**Dpy30 Protein dpy-30 homolog in Mus musculus**

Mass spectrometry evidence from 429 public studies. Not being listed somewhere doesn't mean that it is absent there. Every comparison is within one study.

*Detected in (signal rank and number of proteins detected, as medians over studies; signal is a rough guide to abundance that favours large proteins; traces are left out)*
- granulosa cells [#190 of 3200 (1 study)]
- forearm bone [#290 of 6400 (1 study)]
- pancreatic cancer cells [#340 of 7100 (1 study)]
- pelvis [#340 of 6100 (1 study)]
- Renca cells [#140 of 920 (1 study)]
- hepatoma cells [#610 of 8600 (1 study)]
- pancreatic epithelial cells [#490 of 5400 (1 study)]
- pluripotent stem cells [#580 of 7000 (1 study)]
- mast cells [#560 of 6600 (1 study)]
- orthotopic ovarian tumor [#230 of 930 (1 study)]
- dentate gyrus granule cell layer [#480 of 3700 (1 study)]
- femur [#500 of 3700 (2 studies, 230 to 760)]
- Hoxb8 progenitor cells [#560 of 4800 (1 study)]
- MutuDC cells [#730 of 6400 (1 study)]
- C2C12 myoblasts [#380 of 1700 (1 study)]
- CD4+ T cells [#690 of 5600 (5 studies, 260 to 3400)]
- embryonic stem cells [#720 of 4900 (25 studies, middle half 460 to 1300)]
- embryonic cerebral cortex [#810 of 6200 (2 studies, 680 to 940)]
- monocytic MDSCs [#450 of 1900 (1 study)]
- splenic CD4+ T cells [#430 of 1700 (1 study)]
- forepaw [#620 of 3500 (1 study)]
- CD8+ T cells [#880 of 6600 (9 studies, middle half 780 to 1500)]
- blood progenitor cells [#1000 of 8300 (1 study)]
- Hoxb8-derived neutrophils [#700 of 3900 (1 study)]
- immortalized bone marrow-derived macrophages [#720 of 3900 (4 studies, 260 to 2300)]
- small cell lung cancer cells [#870 of 5700 (1 study)]
- calvaria [#800 of 4600 (1 study)]
- Hepa 1-6 cells [#950 of 6100 (2 studies, 440 to 1500)]
- GT1-7 cells [#750 of 3700 (1 study)]
- neural stem cells [#780 of 4000 (3 studies, 220 to 1600)]
- hippocampal CA pyramidal cell layer [#760 of 3800 (1 study)]
- lung adenocarcinoma cells [#930 of 5500 (1 study)]
- mini-oocytes [#980 of 6000 (1 study)]
- microglia [#1000 of 6100 (8 studies, middle half 570 to 2600)]
- spermatocytes [#1200 of 7000 (1 study)]
- LSK hematopoietic stem and progenitor cells [#550 of 1500 (1 study)]
- gastruloids [#1000 of 5000 (1 study)]
- neural progenitor cells [#930 of 4000 (2 studies, 580 to 1300)]
- kidney medullary cells [#960 of 4200 (1 study)]
- hematopoietic stem cells [#1100 of 5100 (2 studies, 290 to 1800)]
- primary myoblasts [#1100 of 5000 (2 studies, 690 to 1400)]
- Neuro-2a cells [#890 of 3500 (3 studies, 400 to 1600)]
- LM3 cells [#1100 of 5800 (1 study)]
- colon [#1300 of 7500 (5 studies, 790 to 1800)]
- colon crypt stem cells [#610 of 1600 (1 study)]
- mIMCD-3 cells [#1100 of 5100 (2 studies, 1000 to 1100)]
- bone marrow neutrophils [#950 of 3700 (2 studies, 900 to 1000)]
- cochlea [#560 of 1300 (1 study)]
- Pfa1 cells [#1000 of 4100 (1 study)]
- AML cells [#1200 of 5600 (1 study)]
- splenic red pulp macrophages [#1300 of 6400 (1 study)]
- Ba/F3 cells [#1100 of 4900 (3 studies, 920 to 1300)]
- spleen T cells [#950 of 3300 (1 study)]
- gonadal white adipocytes [#1400 of 7600 (1 study)]
- small intestine [#1400 of 6900 (1 study)]
- glomeruli [#1800 of 9700 (1 study)]
- colon absorptive progenitor cells [#730 of 1600 (1 study)]
- intestinal crypts [#1100 of 3800 (2 studies, 880 to 1300)]
- retinal progenitor cells [#1300 of 4700 (1 study)]
- cardiac outflow tract [#1500 of 6200 (1 study)]
- C2C12 myotubes [#1400 of 5400 (2 studies)]
- cerebellum [#1500 of 6300 (4 studies, 1000 to 3300)]
- spleen [#1700 of 7500 (9 studies, middle half 1100 to 2100)]
- naive CD4+ T cells [#1100 of 3100 (1 study)]
- intestinal organoids [#1300 of 4600 (3 studies, 680 to 1900)]
- pancreatic islets [#1500 of 5900 (3 studies, 860 to 2300)]
- Y1 cells [#1200 of 3400 (1 study)]
- bEnd.3 cells [#1500 of 5300 (2 studies, 1100 to 1800)]
- preCFU-E bone marrow progenitors [#1400 of 4400 (1 study)]
- retina [#1400 of 4400 (5 studies, 520 to 4800)]
- glomerulus [#1600 of 6200 (4 studies, 1100 to 2600)]
- preosteoclasts [#1500 of 5600 (1 study)]
- neocortex [#1500 of 5100 (1 study)]
- colon enterocytes [#800 of 1500 (1 study)]
- AML12 cells [#1300 of 3900 (2 studies, 1200 to 1400)]
- alveolar type 2 cells [#1300 of 3700 (1 study)]
- blastocyst [#1400 of 4300 (2 studies, 1200 to 1600)]
- olfactory bulb [#1400 of 4800 (2 studies, 1400 to 1500)]
- cardiac endothelial cells [#980 of 2100 (1 study)]
- preMegE bone marrow progenitors [#1400 of 4200 (1 study)]
- embryo [#1600 of 5700 (1 study)]
- NIH-3T3 cells [#1600 of 5700 (5 studies, 660 to 2100)]
- macrophages [#1600 of 5500 (2 studies, 780 to 2400)]
- mammary tumor cells [#1100 of 2700 (1 study)]
- RAW264.7 cells [#1300 of 3300 (4 studies, 680 to 2200)]
- blood basophils [#1300 of 3700 (1 study)]
- intestinal epithelial cells [#1900 of 7300 (1 study)]
- Hoxb8-derived macrophages [#1600 of 5100 (2 studies, 950 to 2200)]
- intestine [#1900 of 7600 (3 studies, 630 to 2000)]
- testis [#1900 of 7200 (5 studies, 1300 to 3700)]
- peritoneal exudate cells [#1600 of 4700 (1 study)]
- nucleus accumbens [#870 of 1500 (1 study)]
- skeletal muscle [#1400 of 3800 (5 studies, 950 to 2500)]
- ovary [#1900 of 6900 (2 studies, 1500 to 2400)]
- T cells [#1900 of 6800 (2 studies, 1000 to 2900)]
- jejunum [#2000 of 6700 (2 studies, 1600 to 2300)]
- embryonic fibroblasts [#1600 of 4200 (14 studies, middle half 1200 to 2100)]
- spermatogonia [#2100 of 7300 (1 study)]
- thymus [#2200 of 7800 (3 studies, 1800 to 2400)]
- 1-cell embryo [#1200 of 2500 (1 study)]
- muscle stem cells [#1900 of 5900 (2 studies, 1500 to 2300)]
- MH22a cells [#2000 of 6300 (1 study)]
- bone marrow [#2000 of 6200 (3 studies, 1400 to 4100)]
- aorta [#1700 of 4400 (3 studies, 1200 to 1900)]
- MIN6 cells [#2400 of 8300 (1 study)]
- large intestine [#2200 of 7300 (1 study)]
- head [#2000 of 5800 (1 study)]
- Hoxb8-FL cells [#1300 of 2600 (1 study)]
- B cells [#1500 of 3400 (1 study)]
- reprogrammed hepatocytes [#1600 of 3800 (1 study)]
- hypothalamus [#1900 of 5200 (2 studies, 1800 to 2100)]
- E0771 cells [#2100 of 6000 (1 study)]
- striatum [#2000 of 5700 (3 studies, 1800 to 3200)]
- cecum [#1800 of 4200 (1 study)]
- RIL-175 cells [#1200 of 1900 (1 study)]
- iKras PDAC cells [#2000 of 5100 (1 study)]
- bone marrow-derived macrophages [#1600 of 3500 (7 studies, 510 to 3900)]
- Paneth cells [#1900 of 4600 (1 study)]
- lung [#2200 of 6400 (12 studies, middle half 1700 to 2600)]
- cortical cultures [#1400 of 2700 (2 studies, 490 to 2400)]
- activated T cells [#1300 of 2300 (1 study)]
- mammary xenograft tumor (Homo sapiens with Mus musculus) [#2500 of 8100 (1 study)]
- lens [#1600 of 3200 (1 study)]
- stomach [#2500 of 7700 (3 studies, 1700 to 3600)]
- oocytes [#1300 of 2000 (3 studies)]
- lung tumor [#2000 of 5000 (2 studies, 1900 to 2200)]
- Paneth cells (Mus musculus with Salmonella enterica) [#2000 of 4600 (1 study)]
- spinal cord [#1700 of 3400 (2 studies, 1300 to 2000)]
- brain endothelial cells [#1900 of 4300 (3 studies, 1800 to 2000)]
- bone marrow-derived dendritic cells [#1700 of 3200 (1 study)]
- Purkinje cells [#1500 of 2600 (1 study)]
- brown adipose tissue [#2300 of 6000 (3 studies, 1900 to 2700)]
- cerebral cortex [#2400 of 6800 (7 studies, 1100 to 4800)]
- tendon [#1800 of 3600 (1 study)]
- γδT17 cells [#2300 of 6100 (1 study)]
- round spermatids [#2300 of 6100 (2 studies, 1400 to 3300)]
- peritoneal mast cells [#2000 of 4700 (1 study)]
- cortex [#2200 of 5400 (2 studies, 2000 to 2400)]
- proximal colon [#2300 of 5900 (1 study)]
- Pfa1 embryonic fibroblasts [#1600 of 2800 (1 study)]
- MII oocytes [#1500 of 2300 (1 study)]
- astrocytes [#2600 of 6800 (2 studies, 380 to 4800)]
- dorsal root ganglion [#2900 of 8800 (2 studies, 2700 to 3200)]
- back skin [#1900 of 3600 (1 study)]
- motor cortex [#1400 of 2100 (1 study)]
- liver-recruited macrophages [#2100 of 4600 (1 study)]
- cortical neurons [#2300 of 5500 (5 studies, 920 to 5000)]
- somites [#2700 of 7500 (1 study)]
- bone marrow pro/pre-B cells [#2100 of 4200 (1 study)]
- distal colon [#2500 of 6000 (1 study)]
- brain [#2500 of 5800 (27 studies, middle half 1500 to 2800)]
- full-grown oocytes [#1800 of 3200 (2 studies, 1500 to 2200)]
- heart left ventricle [#2000 of 3500 (2 studies, 1500 to 2400)]
- heart [#2200 of 4500 (15 studies, middle half 1800 to 3000)]
- ileum [#2600 of 6100 (1 study)]
- corpus callosum [#2300 of 4500 (1 study)]
- osteoclasts [#2000 of 3400 (1 study)]
- fibroblasts [#2800 of 6400 (2 studies, 690 to 4900)]
- gonadal adipose tissue [#2800 of 6400 (1 study)]
- soleus muscle [#1900 of 2700 (3 studies, 650 to 3000)]
- kidney [#2900 of 6600 (13 studies, middle half 1900 to 3400)]
- cortical cultures (Mus musculus with Human alphaherpesvirus 1) [#2300 of 4100 (1 study)]
- hippocampus [#2500 of 4800 (15 studies, middle half 1500 to 2600)]
- BMA3.1A7 cells [#2700 of 5500 (1 study)]
- muscle-tendon junction [#2100 of 3400 (1 study)]
- neuroblastoma tumor [#3300 of 8200 (2 studies, 580 to 5900)]
- cortico-hippocampal neurons [#2200 of 3800 (1 study)]
- quadriceps muscle [#2000 of 3100 (1 study)]
- CLU177 cells [#2300 of 4100 (1 study)]
- liver [#2800 of 5700 (32 studies, middle half 1900 to 3400)]
- colon epithelial cells [#2800 of 5800 (2 studies, 960 to 4700)]
- BV-2 cells [#2400 of 4300 (4 studies, 840 to 3600)]
- sublingual gland [#2300 of 3900 (1 study)]
- embryo head [#3200 of 7400 (1 study)]
- left atrium [#2800 of 5500 (1 study)]
- subcutaneous white adipose tissue [#3200 of 7100 (2 studies, 3000 to 3400)]
- skin fibroblasts [#2900 of 5400 (1 study)]
- IMG microglial cells [#3500 of 7700 (2 studies, 3000 to 3900)]
- cortical neurons (Mus musculus with West Nile virus) [#2800 of 4800 (1 study)]
- cytotoxic T cells [#3300 of 6600 (3 studies, 1600 to 4700)]
- left ventricle [#2800 of 4800 (3 studies, 1400 to 3100)]
- anterior presomitic mesoderm [#3500 of 7500 (1 study)]
- epididymal white adipose tissue [#3400 of 6700 (2 studies, 3200 to 3600)]
- posterior presomitic mesoderm [#3600 of 7400 (1 study)]
- right ventricle [#2900 of 5000 (2 studies, 2900 to 3000)]
- forebrain [#2900 of 4700 (2 studies, 1200 to 4700)]
- sciatic nerve [#3200 of 5800 (2 studies, 2400 to 4100)]
- ML-1 cells [#3600 of 7000 (1 study)]
- bone marrow inflammatory monocytes [#3500 of 6700 (1 study)]
- T-cell blasts [#2900 of 4100 (1 study)]
- right atrium [#3300 of 5500 (1 study)]
- spinal cord macrophages [#4200 of 8400 (1 study)]
- colon epithelium (Mus musculus with Citrobacter rodentium) [#3700 of 6300 (1 study)]
- hepatocytes [#3900 of 7100 (2 studies, 3200 to 4600)]
- Th17 cells [#3700 of 6000 (1 study)]
- kidney tubules [#3700 of 6100 (2 studies, 3700 to 3800)]
- colon (Mus musculus with Citrobacter rodentium) [#3300 of 4700 (1 study)]
- prefrontal cortex [#4000 of 6300 (2 studies, 3800 to 4200)]
- pancreas [#4300 of 7400 (2 studies, 3500 to 5200)]
- N9 microglia [#4100 of 6300 (1 study)]
- liver sinusoidal endothelial cells [#4300 of 6500 (1 study)]
- thalamus [#5100 of 8800 (1 study)]
- lung fibroblasts [#4600 of 7100 (1 study)]
- NSC-34 cells [#4400 of 6300 (1 study)]
- kidney glomerulus [#5300 of 8800 (1 study)]

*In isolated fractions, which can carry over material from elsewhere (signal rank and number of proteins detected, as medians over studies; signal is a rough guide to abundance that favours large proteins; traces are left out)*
- embryonic stem cells, acid-extracted histones [#100 of 1200 (1 study)]
- embryonic stem cells, nucleus [#370 of 5400 (2 studies, 77 to 660)]
- cortical neuron neurites, neurites [#430 of 4500 (1 study)]
- cortical neuron soma, soma [#500 of 5800 (1 study)]
- brain, nucleus [#360 of 3100 (1 study)]
- embryonic stem cells, nuclear extract [#430 of 3200 (2 studies, 420 to 440)]
- iKras PDAC cells, OOPS organic phase [#450 of 2600 (1 study)]
- brain, pericentric heterochromatin [#480 of 2800 (1 study)]
- embryonic stem cells, chromatin [#890 of 7900 (1 study)]
- embryonic stem cells, cytosol [#650 of 3300 (1 study)]
- liver, pericentric heterochromatin [#580 of 2100 (1 study)]
- neocortex, 80S ribosomes [#590 of 2200 (1 study)]
- cancer-associated fibroblasts, culture medium [#780 of 3400 (1 study)]
- bone marrow neutrophils, neutrophil extracellular traps [#1100 of 4600 (1 study)]
- embryonic stem cells, mitotic chromosomes [#910 of 3100 (1 study)]
- kidney, nuclear extract [#1400 of 7200 (1 study)]
- lung, nuclear extract [#1600 of 7400 (1 study)]
- pluripotent stem cells, chromatin [#1500 of 5600 (1 study)]
- liver, nuclear extract [#1800 of 6500 (1 study)]
- gonadal white adipocytes, culture medium [#2000 of 6900 (1 study)]
- bone marrow, cytoplasm [#2400 of 8000 (1 study)]

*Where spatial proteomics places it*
- nucleus [liver]

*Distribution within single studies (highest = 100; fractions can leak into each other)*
- kidney 100, large intestine 87, liver 81, brain 79, down to spleen 26
- fractions of neural stem cells: nucleus 100, cytosol 46, whole 44

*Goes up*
- secreted proteins in concentrated culture supernatant of mouse 9091 pancreatic cancer cells; trametinib plus nintedanib (3 days) vs untreated: 2.1x (n=3)
- primary B cells from mouse lymph nodes; activated vs naive: 17x (n=3)
- sorted CD45-intermediate B220-intermediate IgM-negative pro- and pre-B cell precursors from bone marrow of mice; leukemia with heterozygous mutant IL7R vs control pro/pre-B cells: 1.6x (n=3)
- primary CD4+ T cells from mice transduced with an empty vector; CD3/CD28 activation for 24 h vs non-stimulated, empty vector: 2.1x (n=4)
- primary CD4+ T cells from mice transduced with an empty vector; CD3/CD28 activation for 48 h vs non-stimulated, empty vector: 1.8x (n=4)
- mouse cytotoxic T lymphocytes (CD8+ effector T cells) expanded in culture; doxycycline (4.5 h) vs untreated, both IL-2 maintained without restimulation: 1.8x (n=4)
- mouse cytotoxic T lymphocytes (CD8+ effector T cells) expanded in culture; anti-CD3 restimulation (4.5 h) vs IL-2 maintained unstimulated, both untreated: 1.7x (n=4)
- mouse embryonic stem cells (E14TG2a) differentiated towards epiblast-like cells; 24 h of epiblast-like cell induction vs untreated: 1.7x (n=4)
- mouse embryonic stem cells (E14TG2a) differentiated towards epiblast-like cells; 48 h of epiblast-like cell induction vs untreated: 1.8x (n=4)
- hippocampus of mice; 5xFAD vs wild type: 1.9x (n=6)
- immortalized bone-marrow-derived macrophages from mice; transfected Kdo2-lipid A (1 ng/mL, 24 h) vs untreated: 2.1x (n=3)
- immortalized bone-marrow-derived macrophages from mice; Pam3CSK4 priming then transfected lipid IVa vs untreated: 1.9x (n=3)
- immortalized mouse macrophages (wild type); LPS (6 h) vs untreated: 3.6x (n=3)
- immortalized mouse macrophages (wild type); LPS (24 h) vs untreated: 2.4x (n=3)
- immortalized mouse macrophages with CRISPR MARCKS knockout; LPS (6 h) vs untreated, in MARCKS knockout cells: 3.1x (n=3)
- intestinal epithelial cells isolated from the colon of mice; wild-type Citrobacter rodentium infection vs uninfected: 1.4x (n=2)
- liver of mice; advanced NASH (fibrotic) vs normal: 2.4x (n=8)
- liver of mice; partial hepatectomy vs control: 1.8x (n=7)
- oocyte-like cells (mini-oocytes) induced in culture from mouse embryonic stem cells vs fully grown oocytes collected from ovaries of mice; 4F mini-oocytes (day 21) vs in vivo fully grown oocytes: 5.3x (n=3)
- oocyte-like cells (mini-oocytes) induced in culture from mouse embryonic stem cells vs fully grown oocytes collected from ovaries of mice; 8F mini-oocytes (day 21) vs in vivo fully grown oocytes: 3.7x (n=3)
- mouse NIH-3T3 fibroblasts; valinomycin vs vehicle: quantified only in Valinomycin (n=3)

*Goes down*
- CD19+ B cells sorted from lymph nodes of adult C57BL/6 mice; LPS and IL-4 (24 h) vs naive: 4.1x (n=3)
- B cells purified from lymph nodes of adult C57BL/6 mice; anti-CD40 + IL-4 (40 h) vs naive: 2.4x (n=3)
- B cells purified from lymph nodes of adult C57BL/6 mice; anti-IgM + anti-CD40 (40 h) vs naive: 5.7x (n=3)
- B cells purified from lymph nodes of adult C57BL/6 mice; anti-IgM + IL-4 (40 h) vs naive: 2.3x (n=3)
- cytoplasmic fraction of bone marrow cells from INR leukemic mice co-cultured with bone marrow endothelial cells; Compound 27 Elovl1 inhibitor (5 days) vs vehicle: 1.6x (n=3)
- ribosome-associated proteins enriched by RAPIDASH from mouse E14 embryonic stem cells vs ribosome-containing sucrose cushion pellet from mouse E14 embryonic stem cells; RAPIDASH eluate vs sucrose cushion pellet: 5.3x (n=3)
- femoral diaphysis of C57BL/6J mice flown on the International Space Station; microgravity vs artificial 1 g, both during spaceflight: 2.1x (n=5)
- mouse embryonic stem cell-derived gastruloids; 120 h vs 0 h: 1.7x (n=3)
- kidney of C57BL/6J mice; 4 weeks vs 1 week of age: 1.5x (n=10)
- whole lenses of postnatal day 1 C57BL/6J mice vs whole lenses of embryonic day 15.5 C57BL/6J mice; postnatal day 1 vs embryonic day 15.5, wild type: 1.4x (n=3)
- oocytes isolated from mouse ovaries; postnatal day 15 vs day 10: 3.7x (n=6)
- islets of Langerhans from young adult mice; beta-cell Atg7 knockout vs littermate control: 1.3x (n=3)
- primary hepatocytes isolated from liver of adult male C57BL/6NTac mice and 2D-cultured vs liver of adult male C57BL/6NTac mice; 24 h 2D culture of primary hepatocytes vs whole liver: 2.3x (n=8)
- sorted male germ cells from mouse testis; zygotene vs leptotene spermatocytes: 2.1x (n=3)

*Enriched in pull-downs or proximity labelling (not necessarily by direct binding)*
- biotin-phenol proximity-labeled streptavidin pull-downs from AAV-infected primary mouse cortical neurons; APEX2-CDK3 proximity labeling vs control AAV: quantified only in APEX2-CDK3 (n=3)
- affinity pull-downs from cultured mouse cells; TUBA4A pull-down vs GFP alone: quantified only in TUBA4A bait (n=8)
- mitotic lysate pellet of metaphase-arrested mouse E14Tg2a embryonic stem cells; flow-sorted mitotic chromosomes vs mitotic lysate pellet: 4.5x (n=3)
- anti-FLAG pull-downs from nuclear lysates of mouse E14 embryonic stem cells grown in serum-LIF for 48 h; Zbtb2-FLAG pull-down vs untagged wild-type control pull-down: quantified only in Zbtb2-FLAG (n=3)
- anti-FLAG pull-downs from crosslinked chromatin of mouse embryonic stem cells; wild-type Morc3-3xFLAG rescue pull-down vs untagged control pull-down: quantified only in Morc3 wt rescue (n=3)
- anti-FLAG pull-downs from nuclear lysates of mouse embryonic stem cells; Smarca5-FLAG pull-down vs untagged wild-type control pull-down: quantified only in Smarca5-FLAG (n=3)
- streptavidin pull-downs from mouse embryonic stem cells expressing a p300 proximity-labelling fusion; biotin-labelled p300 proximity pull-down vs no-biotin control: quantified only in Plus biotin (n=6)
- anti-SNF2H pull-downs from mouse embryonic stem cells; SNF2H IP in wild-type cells vs mock IP in Snf2h knockout cells: quantified only in Wild type (n=3)
- streptavidin pull-downs from mouse gastruloids expressing a p300 proximity-labelling fusion; biotin-labelled p300 proximity pull-down vs no-biotin control: 5.2x (n=3)
- TurboGFP-Trap pull-downs from mouse IBA brown pre-adipocyte cells with doxycycline-inducible tGFP constructs; TRIB3-tGFP pull-down vs tGFP alone: 2.2x (n=3)

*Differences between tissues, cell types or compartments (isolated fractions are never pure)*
- Mus musculus; isolated brain endothelial cells vs full brain tissue: 1.6x lower (n=4)
- Mus musculus; dentate gyrus granule cells vs CA pyramidal cells: 1.7x higher (n=2)
- Mus musculus; dorsal spinal cord vs dorsal root ganglia: quantified only in DRG (n=6)
- FACS-sorted cells from mouse embryonic stem cell-derived gastruloids; BFP-positive vs reporter-negative cells: 2.3x higher (n=3)
- FACS-sorted cells from mouse embryonic stem cell-derived gastruloids; GFP-positive vs reporter-negative cells: 1.8x higher (n=3)
- FACS-sorted cells from mouse embryonic stem cell-derived gastruloids; RFP-positive vs reporter-negative cells: 1.9x higher (n=3)
- Mus musculus nuclear extract; kidney vs liver, ZT7: 1.5x higher (n=3)
- Mus musculus nuclear extract; lung vs liver, ZT7: 1.6x higher (n=3)
- mouse neural stem cells; nucleus vs whole cell input: 2.1x higher (n=4)
- mouse neural stem cells; nucleus vs cytosol: 2.1x higher (n=4)

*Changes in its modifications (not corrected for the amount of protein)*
- S26 phosphorylation (Q99LT0): ULK1/ULK2 double knockout mouse embryonic fibroblasts; human ULK1 re-expression vs vector control, both starved in HBSS: 5.3x higher (n=5)
- S26 phosphorylation (Q99LT0): mouse embryonic stem cells grown in SILAC medium; etoposide (0.5 µM, 4 h) vs untreated: 2.1x higher (n=2)